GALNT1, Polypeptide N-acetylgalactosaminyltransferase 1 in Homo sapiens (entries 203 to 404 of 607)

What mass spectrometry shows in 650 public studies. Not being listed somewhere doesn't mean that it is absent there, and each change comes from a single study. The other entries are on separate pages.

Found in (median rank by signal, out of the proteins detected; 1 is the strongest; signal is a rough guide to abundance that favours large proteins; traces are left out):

  Burkitt lymphoma tumor: #2500 of 4900 (1 study)
  HBEC3-KT cells: #2400 of 4600 (1 study)
  iPSC-derived neuronal cells: #3100 of 7600 (1 study)
  MCF10A cells: #3000 of 7300 (4 studies, 2500 to 4000)
  ovarian tumor: #3000 of 7300 (3 studies, 3000 to 3200)
  UT-7 cells: #2700 of 5900 (1 study)
  D283 Med cells: #3500 of 9600 (1 study)
  osteosarcoma cells: #3000 of 7100 (1 study)
  embryonic stem cells: #3000 of 7200 (5 studies, 2000 to 5000)
  myotubes: #2500 of 4800 (1 study)
  synovial membrane: #3000 of 7000 (1 study)
  CD4+ CAR-T cells: #2600 of 5100 (1 study)
  exocrine pancreas parenchyma: #2800 of 5900 (1 study)
  colorectal tumor: #2800 of 6100 (3 studies, 2800 to 3500)
  H4 cells: #2600 of 5100 (1 study)
  RS4;11 cells: #2800 of 5800 (1 study)
  dermal fibroblasts: #2700 of 5700 (6 studies, 1100 to 4900)
  organotypic epidermis: #3000 of 6700 (1 study)
  SH-SY5Y cells: #3200 of 8000 (8 studies, middle half 2400 to 4500)
  NALM-6 cells: #3300 of 8100 (1 study)
  cerebral organoids: #3100 of 7200 (4 studies, 2100 to 4300)
  intermediate monocytes: #2300 of 4100 (1 study)
  CuFi-5 cells: #2200 of 3700 (1 study)
  SK-OV-3 cells: #2600 of 4800 (3 studies, 2300 to 2900)
  pericytes: #3000 of 6500 (1 study)
  gastric cancer cell lines: #3200 of 7500 (1 study)
  bronchial epithelial cells: #2700 of 5500 (1 study)
  THP-1 macrophages: #2800 of 5600 (4 studies, 1600 to 3700)
  ARPE-19 cells: #3400 of 8300 (1 study)
  cultured adipocytes: #2900 of 6000 (1 study)
  NCI-H292 cells: #2900 of 6000 (1 study)
  fibroblasts: #3100 of 7000 (4 studies, 1600 to 3600)
  trophectoderm stem cells: #2100 of 3000 (1 study)
  prostate cancer organoids: #3200 of 7100 (1 study)
  CD4+ T cells: #3300 of 7700 (2 studies, 2200 to 4500)
  SIG-M5 cells: #2900 of 5800 (1 study)
  U-87 MG cells: #3400 of 7900 (2 studies, 3000 to 3700)
  22Rv1 cells: #3000 of 6300 (4 studies, 1100 to 4300)
  A549-hACE2 cells: #3100 of 6700 (1 study)
  NB4 cells: #2700 of 4900 (2 studies, 2500 to 2800)
  OCI-AML3 cells: #3000 of 6000 (1 study)
  monocyte-derived mature dendritic cells (Homo sapiens with Human alphaherpesvirus 1): #2400 of 3900 (1 study)
  A549-hACE2 cells (Homo sapiens with Severe acute respiratory syndrome coronavirus 2): #3100 of 6700 (1 study)
  oral squamous cell carcinoma: #2600 of 4600 (1 study)
  MIA PaCa-2 cells: #3200 of 6800 (5 studies, 2600 to 4400)
  OKF6/TERT1 cells: #2500 of 4100 (1 study)
  olfactory mucosa: #2200 of 3300 (1 study)
  pericytes (Homo sapiens with Severe acute respiratory syndrome coronavirus 2): #3100 of 6500 (1 study)
  NCI-H929 cells: #3600 of 8500 (1 study)
  BT-549 cells: #3300 of 7200 (2 studies, 3200 to 3400)
  monocyte-derived macrophages: #3000 of 5800 (5 studies, 2300 to 3200)
  SKM-1 cells: #3000 of 6000 (1 study)
  pericytes (Homo sapiens with Human immunodeficiency virus 1 with Severe acute respiratory syndrome coronavirus 2): #3200 of 6500 (1 study)
  esophagus: #3000 of 5900 (2 studies, 2400 to 3700)
  enteroids: #3100 of 6300 (1 study)
  midbrain organoids: #3100 of 6300 (1 study)
  SKOV3-IP1 cells: #3200 of 6300 (1 study)
  HFF-1 cells: #3400 of 7200 (2 studies, 3100 to 3600)
  MUTZ-3 cells: #2600 of 4200 (1 study)
  U937 cells: #3100 of 6100 (4 studies, 2900 to 4200)
  honeycomb cyst airway: #2400 of 3500 (1 study)
  Merkel cell carcinoma xenograft tumor (Homo sapiens with Mus musculus): #4100 of 11000 (1 study)
  iPSC-derived podocytes: #2300 of 3400 (1 study)
  OCI-AML2 cells: #2900 of 5200 (2 studies)
  OPM-2 cells: #3600 of 8100 (1 study)
  THP-1 cells (Homo sapiens with Semliki Forest virus): #2800 of 4900 (1 study)
  fibroblasts (Homo sapiens with Murine respirovirus): #3500 of 7300 (1 study)
  pelvis: #3000 of 5400 (1 study)
  low-grade serous ovarian cancer cells: #2400 of 3400 (1 study)
  lymphoma cell lines: #3900 of 9100 (1 study)
  breast tumor: #2800 of 4700 (4 studies, 1900 to 3200)
  tonsil: #2900 of 5000 (1 study)
  trophoblast stem cells: #2700 of 4400 (1 study)
  A2780 cells: #3500 of 7300 (3 studies, 2700 to 3600)
  bronchial epithelial cells (Homo sapiens with Severe acute respiratory syndrome-related coronavirus): #3000 of 5400 (1 study)
  Mast97 cells: #3800 of 8700 (1 study)
  liver spheroids: #3100 of 5900 (1 study)
  pancreatic tumor: #3700 of 8200 (2 studies, 2700 to 4700)
  HaCaT cells: #3900 of 9000 (2 studies, 3200 to 4600)
  MDA-MB-468 cells: #4300 of 11000 (1 study)
  colon: #2700 of 4400 (4 studies, 2000 to 3900)
  OCI-Ly1 cells: #3600 of 7900 (1 study)
  PEO1 cells: #3300 of 6300 (1 study)
  1BR3-hTERT cells: #3500 of 7400 (1 study)
  QH cells: #2400 of 3500 (1 study)
  tumor pericytes: #3100 of 5600 (1 study)
  CD34+ hematopoietic stem/progenitor cells: #3400 of 7000 (1 study)
  iPSC-derived midbrain progenitor cells: #3400 of 6700 (1 study)
  DLD-1 cells: #3900 of 8900 (3 studies, 2400 to 5500)
  THP-1 cells: #3200 of 6100 (7 studies, 480 to 4300)
  thoracic aorta: #3400 of 6800 (1 study)
  HT-29 cells: #3800 of 8300 (4 studies, 2000 to 4800)
  RH36 cells: #2700 of 4300 (1 study)
  SUM159PT cells: #3400 of 6400 (3 studies, 3300 to 4000)
  medulloblastoma: #3700 of 7700 (2 studies, 3000 to 4400)
  iPSC-derived neural cells: #3800 of 8300 (1 study)
  SD-1 cells: #3200 of 5700 (1 study)
  bladder cancer cell lines: #2900 of 4900 (1 study)
  vertebra: #3200 of 5700 (1 study)
  HMC3 cells: #3800 of 8100 (2 studies, 1900 to 5700)
  pancreatic stroma: #3100 of 5300 (1 study)
  MelJuSo cells: #3500 of 6700 (1 study)
  KG-1 cells: #3300 of 6000 (1 study)
  lung: #4000 of 8800 (3 studies, 3900 to 6400)
  hepatocytes: #2800 of 4200 (2 studies, 2200 to 3300)
  CD34+ bone marrow cells: #2700 of 4100 (1 study)
  Ramos cells: #3500 of 6800 (1 study)
  A549-ACE2 cells (Homo sapiens with Severe acute respiratory syndrome-related coronavirus): #3200 of 5700 (1 study)
  mature monocyte-derived dendritic cells: #2600 of 3800 (1 study)
  keratinocytes: #2900 of 4500 (2 studies, 2600 to 3200)
  bronchial epithelial cells (Homo sapiens with Severe acute respiratory syndrome coronavirus 2): #3100 of 5400 (1 study)
  HLE-B3 cells: #2900 of 4600 (1 study)
  AC16 cells: #3500 of 6500 (2 studies, 3100 to 3900)
  RPMI-8226 cells: #3400 of 6200 (2 studies, 3000 to 3700)
  A549-ACE2 cells (Homo sapiens with Severe acute respiratory syndrome coronavirus 2): #3300 of 5700 (3 studies, 3200 to 3600)
  HCT116 cells: #3500 of 6700 (16 studies, middle half 3400 to 3700)
  liver: #3200 of 5600 (3 studies, 1100 to 3700)
  Jurkat cells: #3800 of 7500 (8 studies, middle half 3500 to 4900)
  colorectal cancer organoid cells: #3000 of 4700 (2 studies, 2000 to 4000)
  NBL-S cells: #2700 of 3900 (1 study)
  SW1463 cells: #4100 of 8600 (1 study)
  skin fibroblasts: #3800 of 7300 (2 studies, 3300 to 4200)
  iPSC-derived midbrain dopaminergic neurons: #3600 of 6800 (2 studies, 2700 to 4500)
  glioma stem cells: #4100 of 8500 (2 studies, 4000 to 4100)
  MFM223 and MDA-MB-231 cells: #3700 of 6900 (1 study)
  KMS-34 cells: #3000 of 4700 (1 study)
  fibroblasts (Homo sapiens with Human betaherpesvirus 5): #3600 of 6900 (1 study)
  carotid atherosclerotic plaque: #2900 of 4400 (1 study)
  A549-ACE2 cells: #3300 of 5700 (3 studies, 3000 to 3400)
  pleura: #3300 of 5500 (1 study)
  intestinal epithelial cell monolayers: #3300 of 5500 (1 study)
  prostate cancer cells: #4100 of 8400 (2 studies, 3100 to 5000)
  WM239A cells: #3800 of 7200 (1 study)
  KM12L4a cells: #3400 of 5600 (1 study)
  A549 cells (Homo sapiens with Human adenovirus C serotype 5): #3400 of 5600 (1 study)
  SNU-C5 cells: #4000 of 8000 (1 study)
  HFFF2 cells: #3700 of 6700 (1 study)
  SNU-387 cells: #3600 of 6300 (2 studies, 2900 to 4200)
  K562 cells: #3800 of 7100 (10 studies, middle half 3100 to 4300)
  SNU-C5 cells (Homo sapiens with Escherichia coli): #4300 of 9100 (1 study)
  H441 cells: #4000 of 7700 (2 studies, 3600 to 4400)
  metastatic pancreatic ductal adenocarcinoma tumor: #3800 of 7000 (1 study)
  head and neck squamous cell carcinoma tumor: #4300 of 9200 (1 study)
  kidney: #3600 of 6400 (1 study)
  MDA-MB-231 cells: #3600 of 6400 (12 studies, middle half 3200 to 3900)
  A375R cells: #3400 of 5600 (1 study)
  MCF7 cells: #4100 of 8000 (6 studies, 2500 to 5900)
  TIG-3 cells: #3700 of 6700 (1 study)
  renal proximal tubular epithelial cells: #4000 of 7500 (1 study)
  HEK293 cells: #4100 of 7800 (10 studies, middle half 2700 to 4600)
  RCC4 cells: #3700 of 6300 (1 study)
  ovarian carcinoma: #3000 of 4400 (1 study)
  iPSC-derived astrocytes (Homo sapiens with JC polyomavirus): #4000 of 7600 (1 study)
  H460 cells: #3700 of 6500 (1 study)
  HEK293T cells (Homo sapiens with Severe acute respiratory syndrome coronavirus 2): #3300 of 5200 (1 study)
  renal proximal tubular epithelial cells (Homo sapiens with BK polyomavirus): #4000 of 7500 (1 study)
  iPSC-derived neurons: #3900 of 6900 (3 studies, 2100 to 4500)
  JHOC-5 cells: #3900 of 6900 (2 studies, 3600 to 4200)
  luminal progenitor cells: #3600 of 5800 (1 study)
  BT40 cells: #3200 of 4600 (1 study)
  choroid plexus organoids: #3700 of 6300 (1 study)
  cultured cancer cells: #4300 of 8300 (1 study)
  MCF7 and T47D cells: #4000 of 7400 (1 study)
  differentiated neural progenitor cells: #3600 of 5900 (1 study)
  KG-1a cells: #3600 of 6000 (1 study)
  Ishikawa cells: #3900 of 6800 (1 study)
  HFFF-TERT fibroblasts (Homo sapiens with Vaccinia virus): #3900 of 6900 (2 studies)
  PC-3 cells: #4300 of 8300 (2 studies, 3500 to 5000)
  HFFF2 cells (Homo sapiens with Human betaherpesvirus 5): #3900 of 6800 (1 study)
  SK-MEL-2 cells: #3800 of 6600 (1 study)
  soleus muscle: #3600 of 5800 (1 study)
  skin organoid epidermis: #4000 of 7100 (1 study)
  SK-MEL-147 cells: #4400 of 8000 (1 study)
  SW620 cells: #4000 of 6800 (1 study)
  COR-L24 cells: #4500 of 8500 (1 study)
  U2OS cells: #4400 of 8000 (5 studies, 2300 to 5800)
  MM.1S cells: #3900 of 6400 (4 studies, 1800 to 5000)
  SU.86.86 cells: #4400 of 7900 (1 study)
  KYSE-270 cells: #4500 of 8300 (1 study)
  OECM-1 cells: #4100 of 6700 (1 study)
  DU145 cells: #3900 of 6200 (2 studies, 3600 to 4200)
  GP2d cells: #3900 of 6200 (1 study)
  ovarian clear cell carcinoma cells: #3900 of 6100 (1 study)
  SaOS-2 cells: #4200 of 7000 (1 study)
  cancer cell lines: #4200 of 6900 (2 studies, 3800 to 4600)
  LP-1 cells: #4500 of 8100 (1 study)
  PSN1 cells: #4700 of 8900 (1 study)
  A375 cells: #4500 of 8000 (4 studies, 3600 to 5300)
  melanoma: #4400 of 7400 (2 studies, 4300 to 4500)
  HFFF-TERT fibroblasts (Homo sapiens with Human betaherpesvirus 5): #4500 of 7800 (1 study)
  IMR-90 cells: #4500 of 7500 (1 study)
  iPSC-derived myoblasts: #3900 of 5700 (1 study)
  U1 cells (Homo sapiens with Human immunodeficiency virus 1): #4200 of 6400 (1 study)
  A-498 cells: #4500 of 7400 (1 study)
  RKO cells: #4500 of 7300 (3 studies, 4100 to 4700)
  bone marrow plasma cells: #4100 of 5900 (1 study)
  NCI-H1975 cells: #4700 of 7900 (1 study)
  1321N1 cells: #5500 of 11000 (1 study)
  mesangial cells: #4400 of 6800 (1 study)
  hESC-derived organoids: #4500 of 7200 (1 study)
  cervical squamous cell carcinoma cells: #4300 of 6300 (1 study)
  OVCAR-8 cells: #4200 of 6000 (1 study)